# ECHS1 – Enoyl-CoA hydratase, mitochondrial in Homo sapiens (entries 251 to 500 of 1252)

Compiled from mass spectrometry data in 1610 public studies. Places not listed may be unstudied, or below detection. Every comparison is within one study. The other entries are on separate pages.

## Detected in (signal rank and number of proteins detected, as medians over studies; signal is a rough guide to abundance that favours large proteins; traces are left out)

  small intestine epithelium | #190 of 890 (1 study)
  HEK293T cells | #460 of 5100 (48 studies, middle half 360 to 610)
  lung adenocarcinoma cells | #480 of 5600 (3 studies, 410 to 650)
  jejunal enteroids | #520 of 6700 (1 study)
  monocyte-derived mature dendritic cells (Homo sapiens with Human alphaherpesvirus 2) | #400 of 3900 (1 study)
  BLM cells | #560 of 7700 (1 study)
  LS174T cells | #440 of 4700 (2 studies, 320 to 560)
  frontal cortex | #380 of 3500 (6 studies, 220 to 720)
  SK-N-SH cells (Homo sapiens with Japanese encephalitis virus) | #360 of 3200 (1 study)
  cerebral organoids | #470 of 5400 (9 studies, middle half 360 to 550)
  pancreatic islets | #440 of 4700 (3 studies, 360 to 750)
  thyroid gland | #410 of 4000 (3 studies, 400 to 470)
  bile duct | #440 of 4600 (1 study)
  lymphoma cell lines | #620 of 9100 (1 study)
  retina | #410 of 4100 (2 studies, 320 to 510)
  iPSC-derived neuronal cells | #570 of 7600 (1 study)
  SW1463 cells | #600 of 8600 (1 study)
  neurons | #490 of 5800 (1 study)
  pancreatic tumor epithelium | #370 of 3200 (1 study)
  A549-ACE2 cells | #490 of 5700 (3 studies, 360 to 670)
  HEK293A cells | #440 of 4400 (1 study)
  CFPAC-1 cells | #310 of 2200 (2 studies, 300 to 320)
  RERF-LC-KJ cells | #380 of 3300 (1 study)
  cervical squamous cell carcinoma cells | #520 of 6300 (1 study)
  NB1 cells | #600 of 8300 (2 studies, 260 to 950)
  HEK293 Flp-In cells | #610 of 8400 (1 study)
  telencephalic organoids | #510 of 5900 (1 study)
  Kasumi-1 cells | #440 of 4500 (3 studies, 390 to 1100)
  MelJuSo cells | #470 of 5000 (2 studies, 450 to 490)
  LS1034 cells | #590 of 7900 (1 study)
  prostate | #340 of 2500 (5 studies, 87 to 360)
  T47D cells | #440 of 4300 (8 studies, middle half 330 to 540)
  amygdala | #280 of 1700 (1 study)
  cerebellum | #410 of 3700 (5 studies, 250 to 620)
  HFE cells | #270 of 1700 (1 study)
  iPSC-derived podocytes | #390 of 3400 (1 study)
  OVCAR-3 cells | #580 of 7300 (3 studies, 300 to 750)
  iPSC-derived neurons | #550 of 6800 (6 studies, 280 to 1300)
  HFFF-TERT fibroblasts (Homo sapiens with Human betaherpesvirus 5) | #560 of 7000 (2 studies, 540 to 590)
  SCC-25 cells | #380 of 3300 (1 study)
  prefrontal cortex | #270 of 1600 (3 studies, 210 to 310)
  left atrial appendage | #320 of 2200 (1 study)
  MKN cells | #320 of 2200 (1 study)
  T-ALL cells | #470 of 4800 (2 studies, 420 to 520)
  naive B cells | #390 of 3300 (2 studies, 380 to 400)
  giant cell tumor of bone cells | #570 of 7000 (1 study)
  MD55A3 cells | #600 of 7700 (1 study)
  451Lu cells | #430 of 4000 (1 study)
  patient-derived tumoroids | #560 of 6600 (1 study)
  HPAC cells | #340 of 2400 (3 studies, 280 to 600)
  urothelial tumor cells | #420 of 3700 (1 study)
  A549 cells | #540 of 6200 (30 studies, middle half 340 to 710)
  urothelial tumoroids | #420 of 3800 (1 study)
  HEK293 cells | #500 of 5300 (54 studies, middle half 400 to 690)
  organotypic epidermis | #570 of 6700 (1 study)
  bone marrow mesenchymal stromal cells | #480 of 4800 (2 studies, 430 to 540)
  OMM2.3 cells | #400 of 3300 (1 study)
  coronary artery | #210 of 880 (1 study)
  OE19 cells | #400 of 3200 (1 study)
  MV4-11 cells | #560 of 6300 (6 studies, 450 to 690)
  cancer cell lines | #580 of 6900 (2 studies, 400 to 760)
  cancer-associated fibroblasts | #570 of 6700 (2 studies, 570 to 580)
  CD34+ bone marrow cells | #450 of 4100 (1 study)
  SET-2 cells | #540 of 5900 (1 study)
  internal thoracic artery endothelial cells | #390 of 3000 (1 study)
  medulla oblongata | #380 of 2900 (1 study)
  glioma stem cells | #590 of 7000 (3 studies, 460 to 1600)
  OKF6/TERT1 cells | #460 of 4100 (1 study)
  A-498 cells | #520 of 5300 (2 studies, 400 to 630)
  iris | #370 of 2800 (1 study)
  kidney organoids | #440 of 3800 (2 studies, 210 to 680)
  SD-1 cells | #540 of 5700 (1 study)
  HAP1 cells | #600 of 7000 (12 studies, middle half 540 to 740)
  honeycomb cyst airway | #420 of 3500 (1 study)
  osteoblasts | #600 of 7100 (1 study)
  SIG-M5 cells | #550 of 5800 (1 study)
  epithelial cells | #380 of 2900 (1 study)
  iPSC-derived endothelial cells | #590 of 6700 (1 study)
  RCC4 cells | #580 of 6300 (1 study)
  midbrain organoids | #480 of 4400 (2 studies, 280 to 680)
  BJ fibroblasts | #360 of 2500 (1 study)
  nasal epithelium ALI culture (Homo sapiens with Severe acute respiratory syndrome coronavirus 2) | #480 of 4300 (1 study)
  iPSC-derived cortical neurons | #540 of 5500 (2 studies, 530 to 550)
  temporal artery | #480 of 4200 (1 study)
  CuFi-5 cells | #450 of 3700 (1 study)
  U251 cells | #540 of 5400 (3 studies, 530 to 640)
  SNU-387 cells | #590 of 6300 (2 studies, 570 to 610)
  HFF-1 cells (Homo sapiens with Human betaherpesvirus 5) | #530 of 5100 (1 study)
  GAMG cells | #620 of 7000 (2 studies, 120 to 1100)
  NCI-H23 cells | #550 of 5400 (2 studies, 360 to 730)
  fibroblasts (Homo sapiens with Human betaherpesvirus 5) | #620 of 6900 (1 study)
  C-28/I2 cells | #460 of 3800 (1 study)
  SK-MEL-28 cells | #630 of 7000 (2 studies, 390 to 860)
  embryonic stem cells | #630 of 7100 (6 studies, 280 to 960)
  QH cells | #450 of 3500 (1 study)
  cortical organoids | #520 of 4800 (5 studies, 430 to 590)
  MCF10A cells | #510 of 4500 (10 studies, middle half 390 to 600)
  parietal cortex | #460 of 3700 (1 study)
  NB4 cells | #530 of 4900 (2 studies, 450 to 610)
  monocyte-derived mature dendritic cells | #470 of 3900 (1 study)
  colon organoids | #440 of 3300 (3 studies, 320 to 670)
  motor cortex | #420 of 3000 (1 study)
  Merkel cell carcinoma xenograft tumor (Homo sapiens with Mus musculus) | #790 of 11000 (1 study)
  muscle-tendon tissue | #420 of 3000 (1 study)
  A549-hACE2 cells | #630 of 6700 (1 study)
  coronary artery endothelial cells | #480 of 3900 (4 studies, 240 to 690)
  epidermis of skin equivalent | #460 of 3700 (1 study)
  Calu-3 cells (Homo sapiens with Severe acute respiratory syndrome coronavirus 2) | #660 of 7400 (4 studies, 380 to 700)
  PL45 cells | #380 of 2500 (1 study)
  nasal epithelium ALI culture | #500 of 4300 (1 study)
  A1847 cells | #510 of 4400 (1 study)
  A375 cells | #580 of 5600 (16 studies, middle half 510 to 730)
  colon | #460 of 3500 (10 studies, middle half 360 to 530)
  type 1 skeletal muscle fibers | #340 of 1900 (1 study)
  occipital cortex | #480 of 3800 (1 study)
  LM3 cells | #560 of 5300 (1 study)
  H4 neuroglioma cells | #460 of 3500 (1 study)
  iPSC-derived dopaminergic neurons | #730 of 8800 (1 study)
  myotubes | #400 of 2500 (3 studies, 370 to 630)
  peripheral blood mononuclear cells | #610 of 5900 (5 studies, 370 to 930)
  double-positive cells | #600 of 5800 (1 study)
  breast | #370 of 2300 (6 studies, 180 to 430)
  SEM cells | #710 of 8100 (1 study)
  A549-hACE2 cells (Homo sapiens with Severe acute respiratory syndrome coronavirus 2) | #650 of 6700 (1 study)
  SW1710 cells | #400 of 2500 (1 study)
  UMRC-2 cells | #390 of 2400 (1 study)
  Tig120 fibroblasts | #470 of 3500 (1 study)
  bladder cancer cell lines | #560 of 4900 (1 study)
  Huh7 xenograft tumor (Homo sapiens with Mus musculus) | #530 of 4400 (1 study)
  glioblastoma tumor | #450 of 3100 (1 study)
  AC16 cells | #640 of 6500 (2 studies, 610 to 680)
  Expi293F cells | #470 of 3400 (1 study)
  HaCaT cells (Homo sapiens with Human alphaherpesvirus 1) | #610 of 5800 (1 study)
  T2 cells | #550 of 4700 (1 study)
  mature monocyte-derived dendritic cells | #500 of 3800 (1 study)
  SeAx cells | #480 of 3500 (1 study)
  ACHN cells | #470 of 3400 (1 study)
  OMM2.5 cells | #470 of 3400 (1 study)
  cytotrophoblast progenitor cells | #440 of 2900 (1 study)
  pancreas | #550 of 4500 (5 studies, 300 to 1600)
  anterior lens capsule | #600 of 5500 (1 study)
  HBLAK cells | #400 of 2400 (1 study)
  ME-1 cells | #620 of 5800 (1 study)
  skin-derived mast cells | #520 of 4100 (1 study)
  thymus | #460 of 3100 (1 study)
  T24 cells | #630 of 5700 (3 studies, 450 to 640)
  PLB-985 cells | #640 of 5900 (1 study)
  bone marrow | #510 of 3800 (2 studies, 380 to 650)
  CHLA-266 cells | #430 of 2700 (1 study)
  substantia nigra | #470 of 3200 (4 studies, 330 to 870)
  H4 cells | #600 of 5100 (1 study)
  DKFZ-BT40 cells | #630 of 5600 (1 study)
  monocyte-derived macrophages | #520 of 3900 (10 studies, middle half 430 to 890)
  B cells | #450 of 2900 (3 studies, 320 to 980)
  Mono-Mac-6 cells | #650 of 6000 (1 study)
  meningioma | #340 of 1600 (2 studies, 280 to 400)
  BT-20 cells | #650 of 6000 (2 studies, 540 to 770)
  Hs 766T cells | #410 of 2400 (2 studies, 380 to 440)
  medulloblastoma | #740 of 7700 (2 studies, 470 to 1000)
  HLE-B3 cells | #570 of 4600 (1 study)
  THP-1 cells | #560 of 4400 (19 studies, middle half 470 to 730)
  dental pulp stem cells | #560 of 4400 (1 study)
  Flp-In T-REx 293 cells | #780 of 8300 (1 study)
  KM12C cells | #700 of 6800 (1 study)
  neural stem cell spheroids | #440 of 2600 (1 study)
  NCI-H2030 cells | #640 of 5600 (2 studies, 600 to 680)
  RPE1 cells | #470 of 3000 (5 studies, 220 to 580)
  monocyte-derived mature dendritic cells (Homo sapiens with Human alphaherpesvirus 1) | #530 of 3900 (1 study)
  HL-60 cells | #580 of 4600 (6 studies, 250 to 1100)
  UPMD2 cells | #480 of 3200 (1 study)
  ERα-CALUX cells | #590 of 4700 (1 study)
  HPAF-II cells | #450 of 2700 (3 studies, 120 to 490)
  UPMM2 cells | #470 of 3000 (1 study)
  DU145 cells | #680 of 6200 (2 studies, 550 to 800)
  SF188 cells | #450 of 2800 (1 study)
  monocyte-derived dendritic cells | #400 of 2100 (1 study)
  WPMY-1 cells | #480 of 3100 (1 study)
  NIH:OVCAR-3 cells | #610 of 4900 (1 study)
  KG-1 cells | #670 of 6000 (1 study)
  induced regulatory T cells | #510 of 3500 (1 study)
  skin organoid epidermis | #740 of 7100 (1 study)
  placental villi (Homo sapiens with Zika virus) | #500 of 3200 (1 study)
  microglia | #750 of 7200 (1 study)
  HK-2 cells | #600 of 4600 (2 studies, 220 to 980)
  PC-3 cells | #670 of 5800 (10 studies, middle half 560 to 760)
  UPMM3 cells | #500 of 3200 (1 study)
  MM6 cells | #680 of 5900 (1 study)
  RS4;11 cells | #680 of 5800 (1 study)
  luminal progenitor cells | #680 of 5800 (1 study)
  MKL-1 cells (Homo sapiens with Merkel cell polyomavirus) | #560 of 3900 (1 study)
  A431/CCKBR cells | #530 of 3500 (1 study)
  ReN-derived astrocytes | #430 of 2300 (1 study)
  SCC61 cells | #520 of 3300 (1 study)
  testicular peritubular cells | #460 of 2600 (2 studies, 320 to 590)
  HMEC-1 cells | #520 of 3300 (1 study)
  A375R cells | #680 of 5600 (1 study)
  THP-1 cells (Homo sapiens with Mycobacterium marinum) | #500 of 3100 (1 study)
  adrenal gland | #720 of 6300 (3 studies, 720 to 860)
  A549-ACE2 cells (Homo sapiens with Severe acute respiratory syndrome-related coronavirus) | #690 of 5700 (1 study)
  type 2 skeletal muscle fibers | #400 of 1900 (1 study)
  epidermal keratinocytes | #500 of 2900 (3 studies, 96 to 660)
  astrocytes | #580 of 4000 (3 studies, 180 to 660)
  fibroblasts (Homo sapiens with human cytomegalovirus) | #750 of 6600 (1 study)
  peritoneum | #160 of 320 (1 study)
  adipose tissue mast cells | #500 of 3000 (1 study)
  iPSC-derived neural stem cells (Homo sapiens with Zika virus) | #360 of 1500 (1 study)
  brain | #600 of 4300 (6 studies, 120 to 810)
  KGN cells | #590 of 4100 (3 studies, 560 to 660)
  differentiated neural progenitor cells | #710 of 5900 (1 study)
  SH-SY5Y cells | #780 of 7100 (16 studies, middle half 680 to 930)
  THP-1 macrophages | #530 of 3200 (11 studies, middle half 390 to 840)
  EA.hy926 cells | #830 of 7900 (2 studies, 430 to 1200)
  dermal lymphatic endothelial cells | #640 of 4600 (1 study)
  SW620 cells | #660 of 5000 (6 studies, 160 to 1200)
  SU.86.86 cells | #830 of 7900 (1 study)
  teratoma | #550 of 3400 (1 study)
  hTERT RPE-1 cells | #790 of 7100 (3 studies, 680 to 790)
  U2OS cells | #660 of 4800 (20 studies, middle half 490 to 770)
  Capan-2 cells | #460 of 2400 (3 studies, 440 to 470)
  A2780 cells | #740 of 6100 (4 studies, 220 to 1200)
  IMR-90 cells | #820 of 7500 (1 study)
  induced pluripotent stem cells | #800 of 7000 (20 studies, middle half 630 to 960)
  NBL-S cells | #600 of 3900 (1 study)
  NCM460 cells | #350 of 1300 (1 study)
  HEK293T cells (Homo sapiens with Severe acute respiratory syndrome coronavirus 2) | #690 of 5200 (1 study)
  duodenum | #350 of 1300 (2 studies, 260 to 440)
  podocytes | #500 of 2700 (2 studies, 490 to 500)
  SUM159PT cells | #720 of 5600 (6 studies, 490 to 880)
  786-O cells | #330 of 1200 (2 studies, 66 to 600)
  MCF7-TR cells | #540 of 3100 (1 study)
  KM12SM cells | #790 of 6700 (1 study)
  iPSC-derived myoblasts | #730 of 5700 (1 study)
  neural stem cells | #890 of 8400 (2 studies, 810 to 970)
  Caki-1 cells | #460 of 2200 (3 studies, 390 to 930)
  LUHMES cells | #670 of 4700 (2 studies, 480 to 860)
  HaCaT cells | #470 of 2300 (10 studies, middle half 360 to 680)
  sperm | #490 of 2600 (9 studies, middle half 390 to 880)
  JSQ-3 cells | #560 of 3300 (1 study)
  SNU-423 cells | #790 of 6600 (1 study)
  SUIT-2 cells | #470 of 2300 (2 studies, 450 to 490)
  KURAMOCHI cells | #700 of 5100 (1 study)
  pancreatic β-like cell spheroids | #480 of 2400 (1 study)
  OVCAR-8 cells | #760 of 6000 (3 studies, 550 to 910)
  glioblastoma stem cells | #530 of 2900 (2 studies, 420 to 650)
  cerebellar cortex | #380 of 1500 (1 study)
  COR-L24 cells | #900 of 8500 (1 study)
  iPSC-derived skeletal muscle cells | #340 of 1200 (1 study)
  AC16 cells (Homo sapiens with Severe acute respiratory syndrome coronavirus 2) | #650 of 4400 (1 study)
  ARPE-19 cells | #800 of 6600 (2 studies, 630 to 970)
  H9 embryonic stem cells | #660 of 4600 (1 study)